## Saccharomyces cerevisiae SEN1, Helicase SEN1 [Q00416]

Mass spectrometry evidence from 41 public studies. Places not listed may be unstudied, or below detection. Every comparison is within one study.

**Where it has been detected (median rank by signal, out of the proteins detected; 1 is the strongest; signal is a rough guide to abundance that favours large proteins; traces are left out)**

- cultured cells | no. 1600 of 3800 (32 studies, middle half 1200 to 2200)

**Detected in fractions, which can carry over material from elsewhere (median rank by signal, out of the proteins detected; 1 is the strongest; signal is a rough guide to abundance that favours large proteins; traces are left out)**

- cultured cells, chromatin | no. 190 of 4300 (2 studies, 160 to 230)
- cultured cells, carbonate-washed membranes | no. 220 of 2900 (1 study)
- cultured cells, crude membranes | no. 260 of 3500 (1 study)
- cultured cells, nucleus | no. 640 of 3400 (1 study)

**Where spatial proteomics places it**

- nucleus | yeast cells

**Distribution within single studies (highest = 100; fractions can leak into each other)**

- fractions of cultured cells: carbonate-washed membranes 100, crude membranes 84, ER membranes, Rtn1 immunoisolation 70, whole 44
- fractions of cultured cells: 24,000 g pellet 100, 12,000 g pellet 98, 6,000 g pellet 97, 78,000 g pellet 81, down to cytosol 4

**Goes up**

- 2 h recovery vs YPE growth, wild type — Saccharomyces cerevisiae cells — 1.9× (n=3)
- spe1 deletion vs wild type, both under 6 h nitrogen starvation — Saccharomyces cerevisiae BY4741 yeast cells — 1.7× (n=4)

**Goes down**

- Zeocin vs untreated, in wild-type cells — chromatin fraction of alpha-factor G1-arrested Saccharomyces cerevisiae cells — 1.7× (n=3)
- 37 °C for 60 min vs 25 °C, wild type — Saccharomyces cerevisiae cells — 2.4× (n=3)
- 42 °C for 30 min vs 25 °C, Hsf1-depleted Msn2/4-deleted cells — Saccharomyces cerevisiae anchor-away strain cells — 4× (n=3)
- Hsf1 depletion with Msn2/Msn4 deletion vs control strain, at 42 °C for 30 min — Saccharomyces cerevisiae anchor-away strain cells — 2.8× (n=3)
- ethanol vs glucose as carbon source, wild type — Saccharomyces cerevisiae cells — 1.8× (n=4)

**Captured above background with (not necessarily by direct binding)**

- telomeric DNA bait vs control DNA bait pull-down — pull-downs with DNA baits from soluble protein extracts of wild-type Saccharomyces cerevisiae cells — 6.2× (n=4)
- Sgo1-6His-3Flag pull-down vs untagged control — affinity purifications of Sgo1-6His-3Flag from Saccharomyces cerevisiae cells arrested in benomyl vs affinity purifications from Saccharomyces cerevisiae cells arrested in benomyl — quantified only in wild-type Sgo1 (n=3)
- GFP-Psf2 pull-down vs untagged control, S phase — anti-GFP pull-downs from Saccharomyces cerevisiae cells — 94× (n=3)
- GFP-Psf2 pull-down vs untagged control, hydroxyurea-arrested S phase — anti-GFP pull-downs from Saccharomyces cerevisiae cells — 33× (n=3)
- Pwp2-GFP pull-down vs GFP alone, both with empty vector — GFP-Trap pull-downs from baker's yeast cells — quantified only in Pwp2 ev (n=4)
- Pwp2-GFP pull-down vs GFP alone, both with b2-DHFR clogger induced — GFP-Trap pull-downs from baker's yeast cells — quantified only in Pwp2 clogger (n=4)

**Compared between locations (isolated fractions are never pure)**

- Elo3-isolated ER membranes vs whole cell lysate — Saccharomyces cerevisiae cells expressing Elo3 bait grown in SCD complete medium — 1.8× higher (n=3)
- Rtn1-isolated ER membranes vs whole cell lysate — Saccharomyces cerevisiae cells expressing Rtn1 bait grown in SCD complete medium — 1.6× higher (n=3)

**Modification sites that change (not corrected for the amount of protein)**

- S1505 phosphorylation (Q00416): nitrogen starvation vs exponential growth, wild type — Saccharomyces cerevisiae wild-type cells grown in synthetic dextrose complete medium — 1.8× lower (n=6)
- S1870 phosphorylation (Q00416): nitrogen starvation vs exponential growth, wild type — Saccharomyces cerevisiae wild-type cells grown in synthetic dextrose complete medium — 1.9× higher (n=6)
- S2025 phosphorylation (Q00416): rapamycin for 1 h vs untreated, in npr1 deletion cells — Saccharomyces cerevisiae cells grown in synthetic dextrose complete medium — 2× lower (n=3)
- S2025 phosphorylation (Q00416): nitrogen starvation vs exponential growth, wild type — Saccharomyces cerevisiae wild-type cells grown in synthetic dextrose complete medium — 2× lower (n=6)
- S2220 phosphorylation (Q00416): nitrogen starvation vs exponential growth, wild type — Saccharomyces cerevisiae wild-type cells grown in synthetic dextrose complete medium — 1.6× lower (n=6)